## Isoglutamic acid

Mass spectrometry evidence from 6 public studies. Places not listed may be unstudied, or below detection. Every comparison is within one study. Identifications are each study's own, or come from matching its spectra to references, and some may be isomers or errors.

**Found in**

- liver (Mus musculus) [2 studies]
- latex (Hevea brasiliensis) [1 study]
- blood plasma (Mus musculus) [1 study]
- liver (Rattus norvegicus) [1 study]
- surface seawater (microbial community) [1 study]
- deep chlorophyll maximum (microbial community) [1 study]